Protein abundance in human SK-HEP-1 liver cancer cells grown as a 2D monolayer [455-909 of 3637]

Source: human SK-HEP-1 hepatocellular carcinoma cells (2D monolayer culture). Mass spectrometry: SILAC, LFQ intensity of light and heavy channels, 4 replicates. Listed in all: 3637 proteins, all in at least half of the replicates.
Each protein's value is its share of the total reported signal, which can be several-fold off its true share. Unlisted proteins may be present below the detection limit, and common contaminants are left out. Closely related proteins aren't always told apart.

LGALS3BP (Galectin-3-binding protein): 0.051%; FKBP3 (Peptidyl-prolyl cis-trans isomerase FKBP3): 0.051%; PARK7 (Parkinson disease protein 7): 0.051%; ARPC1B (Actin-related protein 2/3 complex subunit 1B): 0.051%; VAPA (Vesicle-associated membrane protein-associated protein A): 0.051%; GNPDA1 (Glucosamine-6-phosphate deaminase 1): 0.051%; CAPZB (F-actin-capping protein subunit beta): 0.051%; FH (Fumarate hydratase, mitochondrial): 0.051%; PRPS1 (Ribose-phosphate pyrophosphokinase 1): 0.05%; MYBBP1A (Myb-binding protein 1A): 0.05%; RNH1 (Ribonuclease inhibitor): 0.05%; HNRNPF (Heterogeneous nuclear ribonucleoprotein F): 0.05%; TMEM97 (Sigma intracellular receptor 2): 0.05%; UQCRFS1/UQCRFS1P1 (Cytochrome b-c1 complex subunit Rieske, mitochondrial): 0.05%; SEPTIN7 (Septin-7): 0.05%; CSRP1 (Cysteine and glycine-rich protein 1): 0.05%; COX4I1 (Cytochrome c oxidase subunit 4 isoform 1, mitochondrial): 0.05%; EFTUD2 (116 kDa U5 small nuclear ribonucleoprotein component): 0.05%; USP14 (Ubiquitin carboxyl-terminal hydrolase 14): 0.049%; CLIC4 (Chloride intracellular channel protein 4): 0.049%.
PAICS (Bifunctional phosphoribosylaminoimidazole carboxylase/phosphoribosylaminoimidazole succinocarboxamide synthetase): 0.049%; CAPN1 (Calpain-1 catalytic subunit): 0.049%; PLS3 (Plastin-3): 0.049%; IMMT (MICOS complex subunit MIC60): 0.049%; ANXA11 (Annexin A11): 0.049%; DARS1 (Aspartate--tRNA ligase, cytoplasmic): 0.049%; PSMC2 (26S proteasome regulatory subunit 7): 0.048%; EIF3B (Eukaryotic translation initiation factor 3 subunit B): 0.048%; NPC1 (NPC intracellular cholesterol transporter 1): 0.048%; UBE2L3 (Ubiquitin-conjugating enzyme E2 L3): 0.048%; TBCA (Tubulin-specific chaperone A): 0.048%; SLIRP (SRA stem-loop-interacting RNA-binding protein, mitochondrial): 0.048%; CAPNS1 (Calpain small subunit 1): 0.048%; MAPRE1 (Microtubule-associated protein RP/EB family member 1): 0.047%; RHOG (Rho-related GTP-binding protein RhoG): 0.047%; MCM3 (DNA replication licensing factor MCM3): 0.047%; NPEPPS (Puromycin-sensitive aminopeptidase): 0.047%; CDC42 (Cell division control protein 42 homolog): 0.047%; KARS1 (Lysine--tRNA ligase): 0.047%; PGRMC2 (Membrane-associated progesterone receptor component 2): 0.047%.
IPO7 (Importin-7): 0.046%; ILF3 (Interleukin enhancer-binding factor 3): 0.046%; ARPC3 (Actin-related protein 2/3 complex subunit 3): 0.046%; UGGT1 (UDP-glucose:glycoprotein glucosyltransferase 1): 0.046%; HLA-B (HLA class I histocompatibility antigen, B alpha chain): 0.046%; TRA2B (Transformer-2 protein homolog beta): 0.046%; LAMP1 (Lysosome-associated membrane glycoprotein 1): 0.046%; SF3B2 (Splicing factor 3B subunit 2): 0.046%; HNRNPA0 (Heterogeneous nuclear ribonucleoprotein A0): 0.046%; ST13/ST13P5/ST13P4 (Hsc70-interacting protein): 0.046%; PSMD1 (26S proteasome non-ATPase regulatory subunit 1): 0.046%; FARSA (Phenylalanine--tRNA ligase alpha subunit): 0.046%; ALDH7A1 (Alpha-aminoadipic semialdehyde dehydrogenase): 0.045%; SSBP1 (Single-stranded DNA-binding protein, mitochondrial): 0.045%; EEF1E1 (Eukaryotic translation elongation factor 1 epsilon-1): 0.045%; RTCB (RNA-splicing ligase RtcB homolog): 0.045%; PSMD7 (26S proteasome non-ATPase regulatory subunit 7): 0.045%; ECI2 (Enoyl-CoA delta isomerase 2): 0.045%; MAGOHB (Protein mago nashi homolog 2): 0.045%; RUVBL1 (RuvB-like 1): 0.045%.
PSMD3 (26S proteasome non-ATPase regulatory subunit 3): 0.045%; PSMB1 (Proteasome subunit beta type-1): 0.045%; SQOR (Sulfide:quinone oxidoreductase, mitochondrial): 0.045%; PPA1 (Inorganic pyrophosphatase): 0.044%; PPP2CA (Serine/threonine-protein phosphatase 2A catalytic subunit alpha isoform): 0.044%; EIF3D (Eukaryotic translation initiation factor 3 subunit D): 0.044%; PSMD4 (26S proteasome non-ATPase regulatory subunit 4): 0.044%; LMAN2 (Vesicular integral-membrane protein VIP36): 0.044%; FUBP1 (Far upstream element-binding protein 1): 0.044%; HINT1 (Adenosine 5'-monophosphoramidase HINT1): 0.044%; DYNLL1 (Dynein light chain 1, cytoplasmic): 0.044%; PSMC6 (26S proteasome regulatory subunit 10B): 0.044%; TWF2 (Twinfilin-2): 0.044%; VDAC3 (Non-selective voltage-gated ion channel VDAC3): 0.044%; ACAT1 (Acetyl-CoA acetyltransferase, mitochondrial): 0.044%; YWHAH (14-3-3 protein eta): 0.044%; MYO1B (Unconventional myosin-Ib): 0.044%; PCNA (Proliferating cell nuclear antigen): 0.043%; ITGA3 (Integrin alpha-3): 0.043%; MTCH2 (Mitochondrial carrier homolog 2): 0.043%.
RPL36AL (Ribosomal protein eL42-like): 0.043%; CEP170 (Centrosomal protein of 170 kDa): 0.043%; ETHE1 (Persulfide dioxygenase ETHE1, mitochondrial): 0.043%; RBBP7 (Histone-binding protein RBBP7): 0.043%; DBI (Acyl-CoA-binding protein): 0.043%; PSMA2 (Proteasome subunit alpha type-2): 0.043%; STRAP (Serine-threonine kinase receptor-associated protein): 0.043%; IGF2BP1 (Insulin-like growth factor 2 mRNA-binding protein 1): 0.042%; TMEM109 (Voltage-gated monoatomic cation channel TMEM109): 0.042%; SEPTIN2 (Septin-2): 0.042%; HSD17B4 (Peroxisomal multifunctional enzyme type 2): 0.042%; RRAS (Ras-related protein R-Ras): 0.042%; NOP56 (Nucleolar protein 56): 0.042%; DSTN (Destrin): 0.042%; RBM8A (RNA-binding protein 8A): 0.042%; RALY (RNA-binding protein Raly): 0.042%; CSTB (Cystatin-B): 0.042%; GLUD1/GLUD2 (Glutamate dehydrogenase 1, mitochondrial): 0.042%; SPTAN1 (Spectrin alpha chain, non-erythrocytic 1): 0.042%; BANF1 (Barrier-to-autointegration factor): 0.041%.
STT3A (Dolichyl-diphosphooligosaccharide--protein glycosyltransferase subunit STT3A): 0.041%; PSMA3 (Proteasome subunit alpha type-3): 0.041%; SEPTIN9 (Septin-9): 0.041%; COX7A2 (Cytochrome c oxidase subunit 7A2, mitochondrial): 0.041%; SRSF6 (Serine/arginine-rich splicing factor 6): 0.041%; MARS1 (Methionine--tRNA ligase, cytoplasmic): 0.041%; TSPO (Translocator protein): 0.041%; ISYNA1 (Inositol-3-phosphate synthase 1): 0.041%; SUPT16H (FACT complex subunit SPT16): 0.041%; SSR4 (Translocon-associated protein subunit delta): 0.041%; SNRPB/SNRPN (Small nuclear ribonucleoprotein-associated proteins B and B'): 0.041%; UCHL1 (Ubiquitin carboxyl-terminal hydrolase isozyme L1): 0.041%; EIF3M (Eukaryotic translation initiation factor 3 subunit M): 0.041%; NUMA1 (Nuclear mitotic apparatus protein 1): 0.041%; SOD1 (Superoxide dismutase [Cu-Zn]): 0.041%; TBCE (Tubulin-specific chaperone E): 0.04%; RUVBL2 (RuvB-like 2): 0.04%; HYOU1 (Hypoxia up-regulated protein 1): 0.04%; CSDE1 (Cold shock domain-containing protein E1): 0.04%; COPB1 (Coatomer subunit beta): 0.04%.
RBBP4 (Histone-binding protein RBBP4): 0.04%; VARS1 (Valine--tRNA ligase): 0.04%; TRAP1 (Heat shock protein 75 kDa, mitochondrial): 0.04%; XPO1 (Exportin-1): 0.04%; MCM5 (DNA replication licensing factor MCM5): 0.04%; PLOD2 (Procollagen-lysine,2-oxoglutarate 5-dioxygenase 2): 0.04%; MTDH (Protein LYRIC): 0.04%; TMED2 (Transmembrane emp24 domain-containing protein 2): 0.04%; LASP1 (LIM and SH3 domain protein 1): 0.04%; CTTN (Src substrate cortactin): 0.039%; DDX17 (Probable ATP-dependent RNA helicase DDX17): 0.039%; PSME1 (Proteasome activator complex subunit 1): 0.039%; HSD17B12 (Very-long-chain 3-oxoacyl-CoA reductase): 0.039%; SRI (Sorcin): 0.039%; CTSD (Cathepsin D): 0.039%; PARP1 (Poly [ADP-ribose] polymerase 1): 0.039%; EIF3E (Eukaryotic translation initiation factor 3 subunit E): 0.039%; HNRNPH3 (Heterogeneous nuclear ribonucleoprotein H3): 0.039%; RBM14 (RNA-binding protein 14): 0.039%; SLC33A1 (Acetyl-coenzyme A transporter 1): 0.039%.
FABP5 (Fatty acid-binding protein 5): 0.039%; NIBAN1 (Protein Niban 1): 0.038%; PSAP (Prosaposin): 0.038%; HMGA2 (High mobility group protein HMGI-C): 0.038%; ATP5PO (ATP synthase peripheral stalk subunit OSCP, mitochondrial): 0.038%; PSMD13 (26S proteasome non-ATPase regulatory subunit 13): 0.038%; SUB1 (Activated RNA polymerase II transcriptional coactivator p15): 0.038%; RARS1 (Arginine--tRNA ligase, cytoplasmic): 0.038%; SLC1A5 (Neutral amino acid transporter B(0)): 0.038%; EIF3L (Eukaryotic translation initiation factor 3 subunit L): 0.038%; GSTO1 (Glutathione S-transferase omega-1): 0.038%; ADAR (Double-stranded RNA-specific adenosine deaminase): 0.038%; GBE1 (1,4-alpha-glucan-branching enzyme): 0.038%; LACTB (Serine beta-lactamase-like protein LACTB, mitochondrial): 0.038%; DAD1 (Dolichyl-diphosphooligosaccharide--protein glycosyltransferase subunit DAD1): 0.038%; PSMB4 (Proteasome subunit beta type-4): 0.037%; DYNC1I2 (Cytoplasmic dynein 1 intermediate chain 2): 0.037%; PSMC3 (26S proteasome regulatory subunit 6A): 0.037%; RSL1D1 (Ribosomal L1 domain-containing protein 1): 0.037%; ACO2 (Aconitate hydratase, mitochondrial): 0.037%.
ANP32B (Acidic leucine-rich nuclear phosphoprotein 32 family member B): 0.037%; KHSRP (Far upstream element-binding protein 2): 0.037%; NAMPT (Nicotinamide phosphoribosyltransferase): 0.037%; PSME2 (Proteasome activator complex subunit 2): 0.037%; DDT/DDTL (D-dopachrome decarboxylase): 0.037%; HEXB (Beta-hexosaminidase subunit beta): 0.037%; SNX6 (Sorting nexin-6): 0.037%; CAVIN2 (Caveolae-associated protein 2): 0.037%; RAB2A (Ras-related protein Rab-2A): 0.037%; CORO1B (Coronin-1B): 0.037%; TAF15 (TATA-binding protein-associated factor 2N): 0.037%; ERO1A (ERO1-like protein alpha): 0.037%; BSG (Basigin): 0.037%; EIF4H (Eukaryotic translation initiation factor 4H): 0.037%; TSN (Translin): 0.036%; BLVRB (Flavin reductase (NADPH)): 0.036%; GNB1 (Guanine nucleotide-binding protein G(I)/G(S)/G(T) subunit beta-1): 0.036%; CD59 (CD59 glycoprotein): 0.036%; PDHB (Pyruvate dehydrogenase E1 component subunit beta, mitochondrial): 0.036%; APOBEC3C (DNA dC->dU-editing enzyme APOBEC-3C): 0.036%.
TOP1 (DNA topoisomerase 1): 0.036%; NSDHL (Sterol-4-alpha-carboxylate 3-dehydrogenase, decarboxylating): 0.036%; IARS1 (Isoleucine--tRNA ligase, cytoplasmic): 0.036%; RPS21 (Small ribosomal subunit protein eS21): 0.036%; ESD (S-formylglutathione hydrolase): 0.036%; PDCD6IP (Programmed cell death 6-interacting protein): 0.036%; RAB1B (Ras-related protein Rab-1B): 0.036%; ATP1A1 (Sodium/potassium-transporting ATPase subunit alpha-1): 0.036%; EIF3C/EIF3CL (Eukaryotic translation initiation factor 3 subunit C): 0.036%; ELAVL1 (ELAV-like protein 1): 0.036%; GSTM1 (Glutathione S-transferase Mu 1): 0.036%; AP2B1 (AP-2 complex subunit beta): 0.036%; COX6C (Cytochrome c oxidase subunit 6C): 0.036%; AHNAK2 (Protein AHNAK2): 0.035%; CARS1 (Cysteine--tRNA ligase, cytoplasmic): 0.035%; GNAS (Guanine nucleotide-binding protein G(s) subunit alpha isoforms XLas): 0.035%; SNRPA (U1 small nuclear ribonucleoprotein A): 0.035%; FSCN1 (Fascin): 0.035%; DDX27 (Probable ATP-dependent RNA helicase DDX27): 0.035%; TOMM40 (Mitochondrial import receptor subunit TOM40 homolog): 0.035%.
HPRT1 (Hypoxanthine-guanine phosphoribosyltransferase): 0.035%; SSRP1 (FACT complex subunit SSRP1): 0.035%; CYRIB (CYFIP-related Rac1 interactor B): 0.035%; CROCC (Rootletin): 0.035%; SMARCA5 (SWI/SNF-related matrix-associated actin-dependent regulator of chromatin subfamily A member 5): 0.035%; SARS1 (Serine--tRNA ligase, cytoplasmic): 0.035%; EMD (Emerin): 0.034%; SERPINB6 (Serpin B6): 0.034%; TRIM25 (E3 ubiquitin/ISG15 ligase TRIM25): 0.034%; CDC37 (Hsp90 co-chaperone Cdc37): 0.034%; SUMO2 (Small ubiquitin-related modifier 2): 0.034%; SOD2 (Superoxide dismutase [Mn], mitochondrial): 0.034%; PPP1CB (Serine/threonine-protein phosphatase PP1-beta catalytic subunit): 0.034%; WASHC5 (WASH complex subunit 5): 0.034%; PRDX4 (Peroxiredoxin-4): 0.034%; STMN1 (Stathmin): 0.034%; ATP5MF (ATP synthase F(0) complex subunit f, mitochondrial): 0.034%; MCM6 (DNA replication licensing factor MCM6): 0.034%; COPG1 (Coatomer subunit gamma-1): 0.034%; IGF2BP3 (Insulin-like growth factor 2 mRNA-binding protein 3): 0.034%.
NOP58 (Nucleolar protein 58): 0.034%; EIF4G1 (Eukaryotic translation initiation factor 4 gamma 1): 0.034%; NUTF2 (Nuclear transport factor 2): 0.034%; CAND1 (Cullin-associated NEDD8-dissociated protein 1): 0.033%; ACADVL (Very long-chain specific acyl-CoA dehydrogenase, mitochondrial): 0.033%; RRBP1 (Ribosome-binding protein 1): 0.033%; PTPN1 (Tyrosine-protein phosphatase non-receptor type 1): 0.033%; OAT (Ornithine aminotransferase, mitochondrial): 0.033%; PDHA1 (Pyruvate dehydrogenase E1 component subunit alpha, somatic form, mitochondrial): 0.033%; SF3B1 (Splicing factor 3B subunit 1): 0.033%; EIF3F (Eukaryotic translation initiation factor 3 subunit F): 0.033%; TMSB4X (Thymosin beta-4): 0.033%; CBX3 (Chromobox protein homolog 3): 0.033%; CDV3 (Protein CDV3 homolog): 0.033%; EIF5B (Eukaryotic translation initiation factor 5B): 0.033%; HLA-C (HLA class I histocompatibility antigen, C alpha chain): 0.033%; ADSL (Adenylosuccinate lyase): 0.033%; U2AF2 (Splicing factor U2AF 65 kDa subunit): 0.033%; PDCD6 (Programmed cell death protein 6): 0.033%; ANXA4 (Annexin A4): 0.032%.
U2AF1 (Splicing factor U2AF 35 kDa subunit): 0.032%; EGFR (Epidermal growth factor receptor): 0.032%; PYGB (Glycogen phosphorylase, brain form): 0.032%; TRIM28 (Transcription intermediary factor 1-beta): 0.032%; GMPS (GMP synthase [glutamine-hydrolyzing]): 0.032%; SNRPF (Small nuclear ribonucleoprotein F): 0.032%; SNU13 (NHP2-like protein 1): 0.032%; TOMM22 (Mitochondrial import receptor subunit TOM22 homolog): 0.032%; ATXN10 (Ataxin-10): 0.032%; HADHB (Trifunctional enzyme subunit beta, mitochondrial): 0.032%; SNRNP70 (U1 small nuclear ribonucleoprotein 70 kDa): 0.032%; OTUB1 (Ubiquitin thioesterase OTUB1): 0.032%; DDX54 (ATP-dependent RNA helicase DDX54): 0.032%; ATP2A2 (Sarcoplasmic/endoplasmic reticulum calcium ATPase 2): 0.032%; DKC1 (H/ACA ribonucleoprotein complex subunit DKC1): 0.032%; EIF3H (Eukaryotic translation initiation factor 3 subunit H): 0.032%; CHMP4B (Charged multivesicular body protein 4b): 0.032%; AIFM1 (Apoptosis-inducing factor 1, mitochondrial): 0.032%; CSNK2A1/CSNK2A3 (Casein kinase II subunit alpha): 0.032%; CFL2 (Cofilin-2): 0.032%.
KTN1 (Kinectin): 0.031%; PRPF19 (Pre-mRNA-processing factor 19): 0.031%; FDXR (NADPH:adrenodoxin oxidoreductase, mitochondrial): 0.031%; CHORDC1 (Cysteine and histidine-rich domain-containing protein 1): 0.031%; EFHD2 (EF-hand domain-containing protein D2): 0.031%; STAT1 (Signal transducer and activator of transcription 1-alpha/beta): 0.031%; GNG12 (Guanine nucleotide-binding protein G(I)/G(S)/G(O) subunit gamma-12): 0.031%; TMED7 (Transmembrane emp24 domain-containing protein 7): 0.031%; EEA1 (Early endosome antigen 1): 0.031%; DDX18 (ATP-dependent RNA helicase DDX18): 0.031%; HDLBP (Vigilin): 0.031%; BABAM1 (BRISC and BRCA1-A complex member 1): 0.031%; GSTK1 (Glutathione S-transferase kappa 1): 0.031%; UBE2I (SUMO-conjugating enzyme UBC9): 0.031%; ADH5 (Alcohol dehydrogenase class-3): 0.031%; SURF4 (Surfeit locus protein 4): 0.031%; SARS2 (Serine--tRNA ligase, mitochondrial): 0.031%; SEPTIN11 (Septin-11): 0.031%; CLIP2 (CAP-Gly domain-containing linker protein 2): 0.031%; COPZ1 (Coatomer subunit zeta-1): 0.031%.
APEH (Acylamino-acid-releasing enzyme): 0.031%; IFI16 (Gamma-interferon-inducible protein 16): 0.031%; PSMD8 (26S proteasome non-ATPase regulatory subunit 8): 0.031%; ARF6 (ADP-ribosylation factor 6): 0.03%; FEN1 (Flap endonuclease 1): 0.03%; TFRC (Transferrin receptor protein 1): 0.03%; SNRPG/SNRPGP15 (Small nuclear ribonucleoprotein G): 0.03%; H2AC14/H2AC12/H2AJ/… (Histone H2A type 1-J): 0.03%; HK1 (Hexokinase-1): 0.03%; THBS1 (Thrombospondin-1): 0.03%; ELOC (Elongin-C): 0.03%; GNAI2 (Guanine nucleotide-binding protein G(i) subunit alpha-2): 0.03%; ACTR1A (Alpha-centractin): 0.03%; SF3B3 (Splicing factor 3B subunit 3): 0.03%; NUCKS1 (Nuclear ubiquitous casein and cyclin-dependent kinase substrate 1): 0.03%; HARS1 (Histidine--tRNA ligase, cytoplasmic): 0.03%; BTF3 (Transcription factor BTF3): 0.03%; HNRNPUL2 (Heterogeneous nuclear ribonucleoprotein U-like protein 2): 0.03%; GOT1 (Aspartate aminotransferase, cytoplasmic): 0.03%; SKP1 (S-phase kinase-associated protein 1): 0.03%.
HUWE1 (E3 ubiquitin-protein ligase HUWE1): 0.03%; ARHGAP1 (Rho GTPase-activating protein 1): 0.029%; GNS (N-acetylglucosamine-6-sulfatase): 0.029%; PSMB5 (Proteasome subunit beta type-5): 0.029%; GLOD4 (Glyoxalase domain-containing protein 4): 0.029%; SPARC (SPARC): 0.029%; PFKL (ATP-dependent 6-phosphofructokinase, liver type): 0.029%; MCM7 (DNA replication licensing factor MCM7): 0.029%; PSME3 (Proteasome activator complex subunit 3): 0.029%; LGALS3 (Galectin-3): 0.029%; SFXN3 (Sideroflexin-3): 0.029%; CTPS1 (CTP synthase 1): 0.029%; AIMP1 (Aminoacyl tRNA synthase complex-interacting multifunctional protein 1): 0.029%; SNRNP200 (U5 small nuclear ribonucleoprotein 200 kDa helicase): 0.029%; MANF (Mesencephalic astrocyte-derived neurotrophic factor): 0.029%; NCEH1 (Neutral cholesterol ester hydrolase 1): 0.029%; FKBP10 (Peptidyl-prolyl cis-trans isomerase FKBP10): 0.029%; HNRNPDL (Heterogeneous nuclear ribonucleoprotein D-like): 0.029%; ACOT9 (Acyl-coenzyme A thioesterase 9, mitochondrial): 0.029%; PSMB3 (Proteasome subunit beta type-3): 0.029%.
SUCLG1 (Succinate--CoA ligase [ADP/GDP-forming] subunit alpha, mitochondrial): 0.028%; APMAP (Adipocyte plasma membrane-associated protein): 0.028%; AKR1B1 (Aldo-keto reductase family 1 member B1): 0.028%; PNP (Purine nucleoside phosphorylase): 0.028%; API5 (Apoptosis inhibitor 5): 0.028%; CAPZA2 (F-actin-capping protein subunit alpha-2): 0.028%; QARS1 (Glutamine--tRNA ligase): 0.028%; PFAS (Phosphoribosylformylglycinamidine synthase): 0.028%; CBR1 (Carbonyl reductase [NADPH] 1): 0.028%; ECHS1 (Enoyl-CoA hydratase, mitochondrial): 0.028%; ZNF207 (BUB3-interacting and GLEBS motif-containing protein ZNF207): 0.028%; THRAP3 (Thyroid hormone receptor-associated protein 3): 0.028%; NAA15 (N-alpha-acetyltransferase 15, NatA auxiliary subunit): 0.028%; DDX1 (ATP-dependent RNA helicase DDX1): 0.028%; HPCAL1/HPCA (Hippocalcin-like protein 1): 0.028%; CAP2 (Adenylyl cyclase-associated protein 2): 0.028%; PRNP (Major prion protein): 0.028%; TBCB (Tubulin-folding cofactor B): 0.028%; LTA4H (Leukotriene A-4 hydrolase): 0.028%; H1-10 (Histone H1.10): 0.028%.
SLC2A3/SLC2A14 (Solute carrier family 2, facilitated glucose transporter member 3): 0.028%; UGP2 (UTP--glucose-1-phosphate uridylyltransferase): 0.028%; PTMS (Parathymosin): 0.028%; FDFT1 (Squalene synthase): 0.028%; PSMB2 (Proteasome subunit beta type-2): 0.028%; SQSTM1 (Sequestosome-1): 0.028%; CD2AP (CD2-associated protein): 0.028%; MTCH1 (Mitochondrial carrier homolog 1): 0.028%; COX6A1 (Cytochrome c oxidase subunit 6A1, mitochondrial): 0.028%; TPD52L2 (Tumor protein D54): 0.028%; ALCAM (CD166 antigen): 0.028%; EIF3I (Eukaryotic translation initiation factor 3 subunit I): 0.028%; DLST (Dihydrolipoyllysine-residue succinyltransferase component of 2-oxoglutarate dehydrogenase complex, mitochondrial): 0.028%; CNPY2 (Protein canopy homolog 2): 0.028%; PGRMC1 (Membrane-associated progesterone receptor component 1): 0.028%; PRMT5 (Protein arginine N-methyltransferase 5): 0.028%; CARS2 (Probable cysteine--tRNA ligase, mitochondrial): 0.028%; ACOT7 (Cytosolic acyl coenzyme A thioester hydrolase): 0.027%; MRPL12 (Large ribosomal subunit protein bL12m): 0.027%; SSR1 (Translocon-associated protein subunit alpha): 0.027%.
PGLS (6-phosphogluconolactonase): 0.027%; ETFA (Electron transfer flavoprotein subunit alpha, mitochondrial): 0.027%; XPO5 (Exportin-5): 0.027%; PSMD14 (26S proteasome non-ATPase regulatory subunit 14): 0.027%; SF3A3 (Splicing factor 3A subunit 3): 0.027%; VPS35 (Vacuolar protein sorting-associated protein 35): 0.027%; ARPC5 (Actin-related protein 2/3 complex subunit 5): 0.027%; NUCB1 (Nucleobindin-1): 0.027%; CD9 (CD9 antigen): 0.027%; DDB1 (DNA damage-binding protein 1): 0.027%; NDUFB5 (NADH dehydrogenase [ubiquinone] 1 beta subcomplex subunit 5, mitochondrial): 0.027%; MBOAT7 (Membrane-bound acylglycerophosphatidylinositol O-acyltransferase MBOAT7): 0.027%; MACF1 (Microtubule-actin cross-linking factor 1, isoforms 1/2/3/4/5): 0.027%; CYFIP1 (Cytoplasmic FMR1-interacting protein 1): 0.027%; FAU (Ubiquitin-like FUBI-ribosomal protein eS30 fusion protein): 0.027%; RAP2B (Ras-related protein Rap-2b): 0.027%; SARNP (SAP domain-containing ribonucleoprotein): 0.027%; DIABLO (Diablo IAP-binding mitochondrial protein): 0.027%; EIF3G (Eukaryotic translation initiation factor 3 subunit G): 0.027%; CNN3 (Calponin-3): 0.027%.
SNRPA1 (U2 small nuclear ribonucleoprotein A'): 0.026%; RDX (Radixin): 0.026%; DHX15 (ATP-dependent RNA helicase DHX15): 0.026%; GSN (Gelsolin): 0.026%; GTPBP4 (GTP-binding protein 4): 0.026%; MGST1 (Microsomal glutathione S-transferase 1): 0.026%; AP2A1 (AP-2 complex subunit alpha-1): 0.026%; IDH3A (Isocitrate dehydrogenase [NAD] subunit alpha, mitochondrial): 0.026%; NEMP1 (Nuclear envelope integral membrane protein 1): 0.026%; HP1BP3 (Heterochromatin protein 1-binding protein 3): 0.026%; TFAM (Transcription factor A, mitochondrial): 0.026%; FTH1 (Ferritin heavy chain): 0.026%; CCAR2 (Cell cycle and apoptosis regulator protein 2): 0.026%; FTL (Ferritin light chain): 0.026%; GFPT1 (Glutamine--fructose-6-phosphate aminotransferase [isomerizing] 1): 0.026%; LIPA (Lysosomal acid lipase/cholesteryl ester hydrolase): 0.026%; PRPSAP1 (Phosphoribosyl pyrophosphate synthase-associated protein 1): 0.026%; EHD4 (EH domain-containing protein 4): 0.026%; RECQL (ATP-dependent DNA helicase Q1): 0.026%; MYDGF (Myeloid-derived growth factor): 0.026%.
EIF4E (Eukaryotic translation initiation factor 4E): 0.026%; USP9X (Ubiquitin carboxyl-terminal hydrolase 9X): 0.026%; BRIX1 (Ribosome biogenesis protein BRX1 homolog): 0.026%; PAFAH1B2 (Platelet-activating factor acetylhydrolase IB subunit alpha2): 0.026%; HSPH1 (Heat shock protein 105 kDa): 0.026%; BAX (Apoptosis regulator BAX): 0.026%; CASP8 (Caspase-8): 0.026%; CYC1 (Cytochrome c1, heme protein, mitochondrial): 0.026%; SLC25A11 (Mitochondrial 2-oxoglutarate/malate carrier protein): 0.026%; ATG3 (Ubiquitin-like-conjugating enzyme ATG3): 0.025%; TXNDC17 (Thioredoxin domain-containing protein 17): 0.025%; LMNB2 (Lamin-B2): 0.025%; NMT1 (Glycylpeptide N-tetradecanoyltransferase 1): 0.025%; DNAJC7 (DnaJ homolog subfamily C member 7): 0.025%; PTRH2 (Peptidyl-tRNA hydrolase 2, mitochondrial): 0.025%; NSFL1C (NSFL1 cofactor p47): 0.025%; LSM4 (U6 snRNA-associated Sm-like protein LSm4): 0.025%; ATP5MG (ATP synthase F(0) complex subunit g, mitochondrial): 0.025%; SRRT (Serrate RNA effector molecule homolog): 0.025%; VASP (Vasodilator-stimulated phosphoprotein): 0.025%.
HNRNPH2 (Heterogeneous nuclear ribonucleoprotein H2): 0.025%; LARS1 (Leucine--tRNA ligase, cytoplasmic): 0.025%; PUF60 (Poly(U)-binding-splicing factor PUF60): 0.025%; SART1 (U4/U6.U5 tri-snRNP-associated protein 1): 0.025%; SH3BGRL3 (SH3 domain-binding glutamic acid-rich-like protein 3): 0.025%; HEXA (Beta-hexosaminidase subunit alpha): 0.025%; XPNPEP1 (Xaa-Pro aminopeptidase 1): 0.025%; LOX (Protein-lysine 6-oxidase): 0.025%; GRHPR (Glyoxylate reductase/hydroxypyruvate reductase): 0.025%; ATP6V0C (V-type proton ATPase 16 kDa proteolipid subunit c): 0.025%; EIF3J (Eukaryotic translation initiation factor 3 subunit J): 0.025%; PPP1CC (Serine/threonine-protein phosphatase PP1-gamma catalytic subunit): 0.025%; PDLIM1 (PDZ and LIM domain protein 1): 0.025%; EHD2 (EH domain-containing protein 2): 0.025%; PGM2 (Phosphopentomutase): 0.025%; SAR1A (Small COPII coat GTPase SAR1A): 0.024%; PYCR1 (Pyrroline-5-carboxylate reductase 1, mitochondrial): 0.024%; ACO1 (Cytoplasmic aconitate hydratase): 0.024%; ESYT1 (Extended synaptotagmin-1): 0.024%; ATP6V1A (V-type proton ATPase catalytic subunit A): 0.024%.
DNAJB1 (DnaJ homolog subfamily B member 1): 0.024%; M6PR (Cation-dependent mannose-6-phosphate receptor): 0.024%; HSD17B10 (3-hydroxyacyl-CoA dehydrogenase type-2): 0.024%; STOML2 (Stomatin-like protein 2, mitochondrial): 0.024%; ARL8B (ADP-ribosylation factor-like protein 8B): 0.024%; HNRNPUL1 (Heterogeneous nuclear ribonucleoprotein U-like protein 1): 0.024%; SCRN1 (Secernin-1): 0.024%; TMED9 (Transmembrane emp24 domain-containing protein 9): 0.024%; BLMH (Bleomycin hydrolase): 0.024%; UTRN (Utrophin): 0.024%; TMX1 (Thioredoxin-related transmembrane protein 1): 0.024%; HMOX1 (Heme oxygenase 1): 0.024%; BUB3 (Mitotic checkpoint protein BUB3): 0.024%; PCK2 (Phosphoenolpyruvate carboxykinase [GTP], mitochondrial): 0.024%; PPP1R7 (Protein phosphatase 1 regulatory subunit 7): 0.024%.